Protein content of the adult mouse dentate gyrus in vehicle-treated reprogrammable mice (1 to 225 of 4735)

The dentate gyrus is the hippocampal region where granule cells receive input from the entorhinal cortex, and it is one of the few sites of adult neurogenesis. The tissue was taken from adult mice that carry a doxycycline-inducible Yamanaka factor cassette but received only vehicle, so the factors were not switched on.

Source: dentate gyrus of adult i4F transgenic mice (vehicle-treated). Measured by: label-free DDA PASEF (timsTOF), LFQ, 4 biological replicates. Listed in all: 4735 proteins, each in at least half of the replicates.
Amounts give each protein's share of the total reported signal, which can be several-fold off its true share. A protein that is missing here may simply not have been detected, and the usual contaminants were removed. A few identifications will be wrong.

| Symbol | Abundance (%) |
| --- | --- |
| Actb | 2.3 |
| Tuba1a | 2.1 |
| Tubb2a | 1.5 |
| Atp5f1b | 1.3 |
| Gapdh | 1.3 |
| Tubb4b | 1.1 |
| Atp1a3 | 1.1 |
| Actg1 | 1 |
| Hspa8 | 0.89 |
| Atp5f1a | 0.78 |
| Ckb | 0.76 |
| Dpysl2 | 0.75 |
| Atp1b1 | 0.74 |
| Camk2b | 0.72 |
| Plp1 | 0.66 |
| Tubb5 | 0.63 |
| Nsf | 0.58 |
| Hbb-b1 | 0.53 |
| Aldoa | 0.52 |
| Cltc | 0.51 |
| Glul | 0.49 |
| Mtco2 | 0.49 |
| Ppia | 0.49 |
| Cox5a | 0.49 |
| Slc25a3 | 0.48 |
| Vdac1 | 0.48 |
| Tubb4a | 0.48 |
| Tuba4a | 0.47 |
| Cfl1 | 0.46 |
| Cox4i1 | 0.45 |
| Pkm | 0.44 |
| Thy1 | 0.44 |
| Gnao1 | 0.42 |
| Atp6v1a | 0.42 |
| Aco2 | 0.41 |
| Atp1a1 | 0.4 |
| Slc25a4 | 0.4 |
| Stxbp1 | 0.39 |
| Vamp2 | 0.38 |
| Syn2 | 0.38 |
| Eno1 | 0.37 |
| Hspd1 | 0.37 |
| Mtatp8 | 0.34 |
| Pgam1 | 0.34 |
| Slc25a5 | 0.33 |
| Gnb1 | 0.33 |
| Rab3a | 0.32 |
| Mdh2 | 0.32 |
| Mif | 0.31 |
| Atp6v1b2 | 0.3 |
| Sncb | 0.3 |
| Pdhb | 0.3 |
| Uqcrc1 | 0.29 |
| Mbp | 0.29 |
| Sh3gl2 | 0.29 |
| Uqcrc2 | 0.29 |
| Syn1 | 0.28 |
| Tpi1 | 0.28 |
| Ndufs1 | 0.28 |
| Gpd2 | 0.27 |
| Cyc1 | 0.27 |
| Pacsin1 | 0.27 |
| Uqcrfs1 | 0.26 |
| Atp1a2 | 0.25 |
| Snap91 | 0.25 |
| Hk1 | 0.25 |
| Slc25a12 | 0.24 |
| Syt1 | 0.23 |
| Glud1 | 0.23 |
| Ndufa9 | 0.23 |
| Vdac2 | 0.23 |
| Hba | 0.22 |
| Nptn | 0.22 |
| Cs | 0.22 |
| Sptbn1 | 0.22 |
| Ndufa2 | 0.21 |
| Ndufa10 | 0.21 |
| Camk2a | 0.21 |
| Cnp | 0.21 |
| Actr3 | 0.21 |
| Acat1 | 0.21 |
| Sfxn3 | 0.2 |
| Sptan1 | 0.2 |
| Atp5me | 0.2 |
| Mtcl1 | 0.2 |
| Atp6v0d1 | 0.2 |
| Slc1a3 | 0.19 |
| Atp2b2 | 0.19 |
| Hsp90ab1 | 0.19 |
| Rab1a | 0.19 |
| Eno2 | 0.18 |
| Suclg1 | 0.18 |
| Hspa5 | 0.18 |
| Gdi1 | 0.18 |
| Atp2b1 | 0.18 |
| Sdha | 0.18 |
| Cntn1 | 0.18 |
| Atp6v1h | 0.17 |
| Ppp3ca | 0.17 |
| Ndufs3 | 0.17 |
| Ywhaz | 0.17 |
| Atp6v1e1 | 0.17 |
| Gm3839 | 0.17 |
| Eef1a1 | 0.17 |
| Slc3a2 | 0.17 |
| Atp5mf | 0.17 |
| Nckap1 | 0.17 |
| Sirpa | 0.16 |
| Atp1b2 | 0.16 |
| Syngr3 | 0.16 |
| Hspe1 | 0.16 |
| Hpca | 0.16 |
| Pfn1 | 0.16 |
| Cox6b1 | 0.16 |
| Ldhb | 0.16 |
| Hspa9 | 0.15 |
| Dnm1 | 0.15 |
| Ppp2ca/Ppp2cb | 0.15 |
| Uba1 | 0.15 |
| Rhob | 0.15 |
| Add2 | 0.15 |
| Hnrnph1 | 0.15 |
| Slc1a2 | 0.15 |
| Map2 | 0.15 |
| Cap1 | 0.15 |
| Rab6b | 0.15 |
| Gnaq | 0.15 |
| Pgk1 | 0.14 |
| Phb1 | 0.14 |
| Ap2m1 | 0.14 |
| Prex1 | 0.14 |
| Syp | 0.14 |
| Idh3a | 0.14 |
| Atp5f1c | 0.14 |
| Septin3 | 0.14 |
| Ap2a2 | 0.13 |
| Ndufb6 | 0.13 |
| Calm3/Calm2/Calm1 | 0.13 |
| Ncald | 0.13 |
| Hsp90aa1 | 0.13 |
| Map1b | 0.13 |
| Rpl23a | 0.13 |
| Gm49601 | 0.13 |
| Ap2b1 | 0.13 |
| Atp5pd | 0.13 |
| Atp6v1c1 | 0.13 |
| Ndufv2 | 0.13 |
| Septin7 | 0.13 |
| Prkcg | 0.12 |
| Oxct1 | 0.12 |
| Rab3c | 0.12 |
| Tnr | 0.12 |
| Ap1b1 | 0.12 |
| Got2 | 0.12 |
| Slc25a22 | 0.12 |
| Mapk1 | 0.12 |
| Ndufv1 | 0.12 |
| Atp5pb | 0.11 |
| Mal2 | 0.11 |
| Dld | 0.11 |
| Ndufs8 | 0.11 |
| Hnrnpk | 0.11 |
| Coro1c | 0.11 |
| Cpne6 | 0.11 |
| Crmp1 | 0.11 |
| Sptbn2 | 0.11 |
| Idh3b | 0.11 |
| Ndufa7 | 0.11 |
| Ckmt1 | 0.11 |
| Ldha | 0.11 |
| Nfasc | 0.11 |
| Pc | 0.11 |
| Arpc1a | 0.11 |
| Syngr1 | 0.11 |
| Cox5b | 0.11 |
| Npm1 | 0.11 |
| Prdx6 | 0.11 |
| Uchl1 | 0.11 |
| Fh | 0.11 |
| Gnb2 | 0.11 |
| Phyhip | 0.1 |
| Rplp1 | 0.1 |
| Hspa4 | 0.1 |
| Slc17a7 | 0.1 |
| Cox6a1 | 0.1 |
| Gls | 0.1 |
| Mtch2 | 0.1 |
| Ndufa13 | 0.1 |
| Pygb | 0.099 |
| Gpm6a | 0.099 |
| Ndufa4 | 0.099 |
| Vcp | 0.099 |
| Pdia3 | 0.097 |
| Rac1 | 0.097 |
| Vsnl1 | 0.097 |
| Syngap1 | 0.097 |
| Aldoc | 0.096 |
| Atp6v0a1 | 0.096 |
| Rab7a | 0.095 |
| Tppp | 0.095 |
| Dlat | 0.095 |
| Ap2a1 | 0.095 |
| Tkt | 0.095 |
| Ank2 | 0.094 |
| Acot7 | 0.093 |
| Aldh2 | 0.093 |
| Scamp5 | 0.093 |
| Hsp90b1 | 0.092 |
| Amph | 0.092 |
| Rhoa | 0.092 |
| Usp5 | 0.092 |
| Dmxl2 | 0.091 |
| Phb2 | 0.091 |
| Igsf8 | 0.091 |
| Ndufs7 | 0.091 |
| Ppp3r1 | 0.091 |
| Atp5mg | 0.09 |
| Ppp2r1a | 0.09 |
| Dstn | 0.09 |
| Tst | 0.089 |
| Dlg4 | 0.088 |
| Hnrnpu | 0.088 |
| Actr2 | 0.087 |
| Aldh5a1 | 0.086 |
| Cct8 | 0.086 |

Neuronal and synaptic proteins are prominent near the top of the list: the neuron-specific sodium pump subunit alpha-3, CaMKII beta, synapsin-2, VAMP2, Munc18-1 and Thy-1. Cytoskeletal proteins and mitochondrial respiratory and glycolytic enzymes are also prominent. Myelin proteolipid protein and glutamine synthetase reflect oligodendrocytes and astrocytes, and haemoglobin beta reflects blood in the tissue.